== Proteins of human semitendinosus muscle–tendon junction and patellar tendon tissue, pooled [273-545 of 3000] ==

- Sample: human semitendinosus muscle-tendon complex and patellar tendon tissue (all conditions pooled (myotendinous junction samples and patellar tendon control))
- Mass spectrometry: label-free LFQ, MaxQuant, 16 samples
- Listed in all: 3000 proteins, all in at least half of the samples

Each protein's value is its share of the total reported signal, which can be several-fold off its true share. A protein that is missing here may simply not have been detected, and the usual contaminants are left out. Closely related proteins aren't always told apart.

- HP (Haptoglobin) [0.036%]
- SLC25A3 (Solute carrier family 25 member 3) [0.036%]
- SDHB (Succinate dehydrogenase [ubiquinone] iron-sulfur subunit, mitochondrial) [0.036%]
- XIRP2 (Xin actin-binding repeat-containing protein 2) [0.036%]
- FBN1 (Fibrillin-1) [0.036%]
- EEF1A1/EEF1A1P5 (Elongation factor 1-alpha 1) [0.035%]
- KERA (Keratocan) [0.035%]
- HSP90B1 (Endoplasmin) [0.035%]
- ITGA7 (Integrin alpha-7) [0.034%]
- LAMC1 (Laminin subunit gamma-1) [0.034%]
- MYL6B (Myosin light chain 6B) [0.034%]
- NDUFV1 (NADH dehydrogenase [ubiquinone] flavoprotein 1, mitochondrial) [0.034%]
- ACSL1 (Long-chain-fatty-acid--CoA ligase 1) [0.034%]
- APOH (Beta-2-glycoprotein 1) [0.034%]
- APOBEC2 (C->U-editing enzyme APOBEC-2) [0.033%]
- DPP4 (Dipeptidyl peptidase 4) [0.033%]
- RTN2 (Reticulon-2) [0.033%]
- CFD (Complement factor D) [0.033%]
- PRDX3 (Thioredoxin-dependent peroxide reductase, mitochondrial) [0.033%]
- MAP4 (Microtubule-associated protein) [0.032%]
- SLC25A11 (Mitochondrial 2-oxoglutarate/malate carrier protein) [0.032%]
- LAMA2 (Laminin subunit alpha-2) [0.032%]
- NPEPPS (Puromycin-sensitive aminopeptidase) [0.032%]
- PHB1 (Prohibitin 1) [0.032%]
- HINT1 (Adenosine 5'-monophosphoramidase HINT1) [0.032%]
- S100A1 (Protein S100-A1) [0.032%]
- CD44 (CD44 antigen) [0.032%]
- GNAI2 (Guanine nucleotide-binding protein G(i) subunit alpha-2) [0.031%]
- CA1 (Carbonic anhydrase 1) [0.031%]
- PDHB (Pyruvate dehydrogenase E1 component subunit beta, mitochondrial) [0.031%]
- NRAP (Nebulin-related-anchoring protein) [0.03%]
- ADSS1 (Adenylosuccinate synthetase isozyme 1) [0.03%]
- GLUD1/GLUD2 (Glutamate dehydrogenase 1, mitochondrial) [0.03%]
- CAVIN3 (Caveolae-associated protein 3) [0.03%]
- CDC42 (Cell division control protein 42 homolog) [0.03%]
- SOD3 (Extracellular superoxide dismutase [Cu-Zn]) [0.03%]
- ENO2 (Gamma-enolase) [0.029%]
- OLFML1 (Olfactomedin-like protein 1) [0.029%]
- CLEC3B (Tetranectin) [0.028%]
- CP (Ceruloplasmin) [0.028%]
- ATP5PD (ATP synthase peripheral stalk subunit d, mitochondrial) [0.028%]
- COQ8A (Atypical kinase COQ8A, mitochondrial) [0.028%]
- MFAP4 (Microfibril-associated glycoprotein 4) [0.028%]
- WDR1 (WD repeat-containing protein 1) [0.028%]
- PLIN1 (Perilipin-1) [0.028%]
- FN1 (Fibronectin) [0.028%]
- CRIP1 (Cysteine-rich protein 1) [0.028%]
- LRP1 (Prolow-density lipoprotein receptor-related protein 1) [0.027%]
- REEP5 (Receptor expression-enhancing protein 5) [0.027%]
- HSPB7 (Heat shock protein beta-7) [0.027%]
- TAGLN (Transgelin) [0.027%]
- IGHG3 (Immunoglobulin heavy constant gamma 3) [0.027%]
- FGB (Fibrinogen beta chain) [0.027%]
- FLNB (Filamin-B) [0.027%]
- ESD (S-formylglutathione hydrolase) [0.027%]
- HNRNPA1/HNRNPA1L2 (Heterogeneous nuclear ribonucleoprotein A1) [0.027%]
- GANAB (Neutral alpha-glucosidase AB) [0.027%]
- VAT1 (Synaptic vesicle membrane protein VAT-1 homolog) [0.027%]
- MYOM3 (Myomesin-3) [0.027%]
- APCS (Serum amyloid P-component) [0.026%]
- SGCB (Beta-sarcoglycan) [0.026%]
- CA2 (Carbonic anhydrase 2) [0.026%]
- H2AZ2/H2AZ1 (Histone H2A.V) [0.026%]
- CMBL (Carboxymethylenebutenolidase homolog) [0.026%]
- PHB2 (Prohibitin-2) [0.026%]
- NDUFA10 (NADH dehydrogenase [ubiquinone] 1 alpha subcomplex subunit 10, mitochondrial) [0.026%]
- LDHB (L-lactate dehydrogenase B chain) [0.026%]
- B2M (Beta-2-microglobulin) [0.026%]
- NME2 (Nucleoside diphosphate kinase B) [0.026%]
- ITIH1 (Inter-alpha-trypsin inhibitor heavy chain H1) [0.026%]
- MYOF (Myoferlin) [0.026%]
- AKAP12 (A-kinase anchor protein 12) [0.026%]
- XRCC6 (X-ray repair cross-complementing protein 6) [0.026%]
- SYNPO2 (Synaptopodin-2) [0.026%]
- FBP2 (Fructose-1,6-bisphosphatase isozyme 2) [0.026%]
- DNAJA1 (DnaJ homolog subfamily A member 1) [0.026%]
- XRCC5 (X-ray repair cross-complementing protein 5) [0.026%]
- EIF5A/EIF5AL1 (Eukaryotic translation initiation factor 5A-1) [0.025%]
- DTNA (Dystrobrevin alpha) [0.025%]
- BCAP31 (B-cell receptor-associated protein 31) [0.025%]
- HSPA2 (Heat shock-related 70 kDa protein 2) [0.025%]
- HK1 (Hexokinase-1) [0.025%]
- C4B (Complement C4-B) [0.024%]
- ADH1B (All-trans-retinol dehydrogenase [NAD(+)] ADH1B) [0.024%]
- KNG1 (Kininogen-1) [0.024%]
- LMNB2 (Lamin-B2) [0.024%]
- HRG (Histidine-rich glycoprotein) [0.024%]
- LRPPRC (Leucine-rich PPR motif-containing protein, mitochondrial) [0.024%]
- MAOB (Amine oxidase [flavin-containing] B) [0.024%]
- MYH10 (Myosin-10) [0.023%]
- APOA2 (Apolipoprotein A-II) [0.023%]
- NDUFA13 (NADH dehydrogenase [ubiquinone] 1 alpha subcomplex subunit 13) [0.023%]
- PPIA (Peptidyl-prolyl cis-trans isomerase A) [0.023%]
- EPB41L2 (Band 4.1-like protein 2) [0.023%]
- GNB2 (Guanine nucleotide-binding protein G(I)/G(S)/G(T) subunit beta-2) [0.023%]
- FKBP3 (Peptidyl-prolyl cis-trans isomerase FKBP3) [0.023%]
- MYH11 (Myosin-11) [0.023%]
- PPP2R1A (Serine/threonine-protein phosphatase 2A 65 kDa regulatory subunit A alpha isoform) [0.023%]
- SYNM (Synemin) [0.023%]
- NDUFA6 (NADH dehydrogenase [ubiquinone] 1 alpha subcomplex subunit 6) [0.022%]
- ACTBL2 (Beta-actin-like protein 2) [0.022%]
- GDI2 (Rab GDP dissociation inhibitor beta) [0.022%]
- NDUFS3 (NADH dehydrogenase [ubiquinone] iron-sulfur protein 3, mitochondrial) [0.022%]
- NPM1 (Nucleophosmin) [0.022%]
- CRAT (Carnitine O-acetyltransferase) [0.022%]
- NDUFA5 (NADH dehydrogenase [ubiquinone] 1 alpha subcomplex subunit 5) [0.022%]
- SGCG (Gamma-sarcoglycan) [0.022%]
- SUCLA2 (Succinate--CoA ligase [ADP-forming] subunit beta, mitochondrial) [0.022%]
- ETFDH (Electron transfer flavoprotein-ubiquinone oxidoreductase, mitochondrial) [0.022%]
- COQ9 (Ubiquinone biosynthesis protein COQ9, mitochondrial) [0.021%]
- MYL9 (Myosin regulatory light polypeptide 9) [0.021%]
- F13A1 (Coagulation factor XIII A chain) [0.021%]
- AIFM1 (Apoptosis-inducing factor 1, mitochondrial) [0.021%]
- CAVIN2 (Caveolae-associated protein 2) [0.021%]
- DYNC1H1 (Cytoplasmic dynein 1 heavy chain 1) [0.021%]
- NDUFB10 (NADH dehydrogenase [ubiquinone] 1 beta subcomplex subunit 10) [0.021%]
- TPT1 (Translationally-controlled tumor protein) [0.021%]
- TNS1 (Tensin 1) [0.021%]
- ACADM (Medium-chain specific acyl-CoA dehydrogenase, mitochondrial) [0.021%]
- CAT (Catalase) [0.02%]
- PPIB (Peptidyl-prolyl cis-trans isomerase B) [0.02%]
- MGST3 (Glutathione S-transferase 3, mitochondrial) [0.02%]
- NDUFAB1 (Acyl carrier protein, mitochondrial) [0.02%]
- ATP5PO (ATP synthase peripheral stalk subunit OSCP, mitochondrial) [0.02%]
- HNRNPK (Heterogeneous nuclear ribonucleoprotein K) [0.02%]
- CALU (Calumenin) [0.02%]
- AMBP (Protein AMBP) [0.02%]
- AK3 (GTP:AMP phosphotransferase AK3, mitochondrial) [0.02%]
- CAP2 (Adenylyl cyclase-associated protein 2) [0.019%]
- NDUFS4 (NADH dehydrogenase [ubiquinone] iron-sulfur protein 4, mitochondrial) [0.019%]
- VAPA (Vesicle-associated membrane protein-associated protein A) [0.019%]
- TMED10 (Transmembrane emp24 domain-containing protein 10) [0.019%]
- PYGB (Glycogen phosphorylase, brain form) [0.019%]
- SGCA (Alpha-sarcoglycan) [0.019%]
- FABP4 (Fatty acid-binding protein, adipocyte) [0.019%]
- DLST (Dihydrolipoyllysine-residue succinyltransferase component of 2-oxoglutarate dehydrogenase complex, mitochondrial) [0.019%]
- RPL5 (Large ribosomal subunit protein uL18) [0.019%]
- GSTP1 (Glutathione S-transferase P) [0.019%]
- ITIH2 (Inter-alpha-trypsin inhibitor heavy chain H2) [0.019%]
- H3-7 (Histone H3-7) [0.019%]
- NDUFC2 (NADH dehydrogenase [ubiquinone] 1 subunit C2) [0.019%]
- OBSCN (Obscurin) [0.019%]
- RPLP2 (Large ribosomal subunit protein P2) [0.019%]
- ANXA11 (Annexin A11) [0.019%]
- UBA1 (Ubiquitin-like modifier-activating enzyme 1) [0.019%]
- TKT (Transketolase) [0.019%]
- ECHS1 (Enoyl-CoA hydratase, mitochondrial) [0.019%]
- SERPINH1 (Serpin H1) [0.019%]
- CAVIN4 (Caveolae-associated protein 4) [0.019%]
- TRDN (Triadin) [0.019%]
- VCAN (Versican core protein) [0.018%]
- MYOZ2 (Myozenin-2) [0.018%]
- GYS1 (Glycogen [starch] synthase, muscle) [0.018%]
- RPS4X (Small ribosomal subunit protein eS4, X isoform) [0.018%]
- RAB10 (Ras-related protein Rab-10) [0.018%]
- MACROH2A1 (Core histone macro-H2A.1) [0.018%]
- ORM2 (Alpha-1-acid glycoprotein 2) [0.018%]
- SLMAP (Sarcolemmal membrane-associated protein) [0.018%]
- PCMT1 (Protein-L-isoaspartate(D-aspartate) O-methyltransferase) [0.018%]
- IGLL5/IGLC1 (Immunoglobulin lambda-like polypeptide 5) [0.018%]
- CACNA2D1 (Voltage-dependent calcium channel subunit alpha-2/delta-1) [0.018%]
- A1BG (Alpha-1B-glycoprotein) [0.018%]
- TXN (Thioredoxin) [0.018%]
- RPL17 (Large ribosomal subunit protein uL22) [0.018%]
- NDUFA8 (NADH dehydrogenase [ubiquinone] 1 alpha subcomplex subunit 8) [0.018%]
- CSTB (Cystatin-B) [0.018%]
- SYPL2 (Synaptophysin-like protein 2) [0.018%]
- H1-0 (Histone H1.0) [0.018%]
- PPL (Periplakin) [0.017%]
- CYCS (Cytochrome c) [0.017%]
- HSDL2 (Hydroxysteroid dehydrogenase-like protein 2) [0.017%]
- ESYT1 (Extended synaptotagmin-1) [0.017%]
- PREP (Prolyl endopeptidase) [0.017%]
- STIP1 (Stress-induced-phosphoprotein 1) [0.017%]
- TLN2 (Talin-2) [0.017%]
- CHCHD3 (MICOS complex subunit MIC19) [0.017%]
- ETFA (Electron transfer flavoprotein subunit alpha, mitochondrial) [0.017%]
- VTN (Vitronectin) [0.017%]
- SUCLG1 (Succinate--CoA ligase [ADP/GDP-forming] subunit alpha, mitochondrial) [0.017%]
- UQCRQ (Cytochrome b-c1 complex subunit 8) [0.017%]
- CD34 (Hematopoietic progenitor cell antigen CD34) [0.017%]
- CFL1 (Cofilin-1) [0.017%]
- JSRP1 (Junctional sarcoplasmic reticulum protein 1) [0.017%]
- PRDX5 (Peroxiredoxin-5, mitochondrial) [0.017%]
- HBD (Hemoglobin subunit delta) [0.017%]
- ATP1A1 (Sodium/potassium-transporting ATPase subunit alpha-1) [0.017%]
- NDRG2 (Protein NDRG2) [0.016%]
- ARHGDIA (Rho GDP-dissociation inhibitor 1) [0.016%]
- MYO1C (Unconventional myosin-Ic) [0.016%]
- PDLIM7 (PDZ and LIM domain protein 7) [0.016%]
- ABI3BP (Target of Nesh-SH3) [0.016%]
- PLG (Plasminogen) [0.016%]
- AZGP1 (Zinc-alpha-2-glycoprotein) [0.016%]
- CKAP4 (Cytoskeleton-associated protein 4) [0.016%]
- AEBP1 (Adipocyte enhancer-binding protein 1) [0.016%]
- ACAA2 (3-ketoacyl-CoA thiolase, mitochondrial) [0.016%]
- CKB (Creatine kinase B-type) [0.016%]
- ATL3 (Atlastin-3) [0.016%]
- SPTB (Spectrin beta chain, erythrocytic) [0.016%]
- NDUFB9 (NADH dehydrogenase [ubiquinone] 1 beta subcomplex subunit 9) [0.016%]
- RAB1B/RAB1C (Ras-related protein Rab-1B) [0.016%]
- CRYZ (Quinone oxidoreductase) [0.016%]
- RSU1 (Ras suppressor protein 1) [0.015%]
- SGCD (Delta-sarcoglycan) [0.015%]
- RAC1/RAC3/RAC2 (Ras-related C3 botulinum toxin substrate 1) [0.015%]
- FERMT2 (Fermitin family homolog 2) [0.015%]
- LAMB2 (Laminin subunit beta-2) [0.015%]
- RAP1A (Ras-related protein Rap-1A) [0.015%]
- APOD (Apolipoprotein D) [0.015%]
- HAGH (Hydroxyacylglutathione hydrolase, mitochondrial) [0.015%]
- SERPIND1 (Heparin cofactor 2) [0.015%]
- YBX3 (Y-box-binding protein 3) [0.015%]
- PBXIP1 (Pre-B-cell leukemia transcription factor-interacting protein 1) [0.015%]
- RPLP0/RPLP0P6 (Large ribosomal subunit protein uL10) [0.015%]
- COX6A2 (Cytochrome c oxidase subunit 6A2, mitochondrial) [0.014%]
- LMAN1 (Protein ERGIC-53) [0.014%]
- SERPING1 (Plasma protease C1 inhibitor) [0.014%]
- CAPZA2 (F-actin-capping protein subunit alpha-2) [0.014%]
- IFITM3 (Interferon-induced transmembrane protein 3) [0.014%]
- HP1BP3 (Heterochromatin protein 1-binding protein 3) [0.014%]
- SEPTIN7 (Septin-7) [0.014%]
- CYB5B (Cytochrome b5 type B) [0.014%]
- BANF1 (Barrier-to-autointegration factor) [0.014%]
- NDUFA7 (NADH dehydrogenase [ubiquinone] 1 alpha subcomplex subunit 7) [0.014%]
- GYG1 (Glycogenin-1) [0.014%]
- HNRNPC (Heterogeneous nuclear ribonucleoproteins C1/C2) [0.014%]
- ETFB (Electron transfer flavoprotein subunit beta) [0.014%]
- HNRNPU (Heterogeneous nuclear ribonucleoprotein U) [0.014%]
- SORBS1 (Sorbin and SH3 domain-containing protein 1) [0.013%]
- RPL10A (Large ribosomal subunit protein uL1) [0.013%]
- CAP1 (Adenylyl cyclase-associated protein 1) [0.013%]
- ATP5IF1 (ATPase inhibitor, mitochondrial) [0.013%]
- PFN1 (Profilin-1) [0.013%]
- COL4A1 (Collagen alpha-1(IV) chain) [0.013%]
- YWHAB (14-3-3 protein beta/alpha) [0.013%]
- CD99 (CD99 antigen) [0.013%]
- MYO1D (Unconventional myosin-Id) [0.013%]
- CSPG4 (Chondroitin sulfate proteoglycan 4) [0.013%]
- COX6B1 (Cytochrome c oxidase subunit 6B1) [0.013%]
- NCL (Nucleolin) [0.013%]
- ITGA1 (Integrin alpha-1) [0.013%]
- MTCH2 (Mitochondrial carrier homolog 2) [0.013%]
- GNAS (Guanine nucleotide-binding protein G(s) subunit alpha isoforms short) [0.013%]
- AFG3L2 (Mitochondrial inner membrane m-AAA protease component AFG3L2) [0.013%]
- ATP2B4 (Plasma membrane calcium-transporting ATPase 4) [0.013%]
- FTH1 (Ferritin heavy chain) [0.013%]
- HRC (Sarcoplasmic reticulum histidine-rich calcium-binding protein) [0.013%]
- SLC25A6 (ADP/ATP translocase 3) [0.012%]
- CSRP1 (Cysteine and glycine-rich protein 1) [0.012%]
- RHOA (Transforming protein RhoA) [0.012%]
- ALDH6A1 (Methylmalonate-semialdehyde/malonate-semialdehyde dehydrogenase [acylating], mitochondrial) [0.012%]
- PRKCSH (Glucosidase 2 subunit beta) [0.012%]
- ADH5 (Alcohol dehydrogenase class-3) [0.012%]
- PDIA4 (Protein disulfide-isomerase A4) [0.012%]
- SYNCRIP (Heterogeneous nuclear ribonucleoprotein Q) [0.012%]
- GLO1 (Lactoylglutathione lyase) [0.012%]
- EEA1 (Early endosome antigen 1) [0.012%]
- CD59 (CD59 glycoprotein) [0.012%]
- NIBAN1 (Protein Niban 1) [0.012%]
- HSPB2 (Heat shock protein beta-2) [0.012%]
- NEXN (Nexilin) [0.012%]
- GPD2 (Glycerol-3-phosphate dehydrogenase, mitochondrial) [0.012%]
- COQ6 (Ubiquinone biosynthesis monooxygenase COQ6, mitochondrial) [0.012%]
- DDX1 (ATP-dependent RNA helicase DDX1) [0.012%]
- TPSAB1/TPSB2 (Tryptase alpha/beta-1) [0.012%]
- RPN2 (Dolichyl-diphosphooligosaccharide--protein glycosyltransferase subunit 2) [0.012%]
- ACYP2 (Acylphosphatase-2) [0.012%]
- TMOD4 (Tropomodulin-4) [0.012%]
- PTGIS (Prostacyclin synthase) [0.012%]
- TECR (Very-long-chain enoyl-CoA reductase) [0.012%]
- TMEM38A (Trimeric intracellular cation channel type A) [0.012%]
- FKBP1A (Peptidyl-prolyl cis-trans isomerase FKBP1A) [0.012%]
- IARS2 (Isoleucine--tRNA ligase, mitochondrial) [0.012%]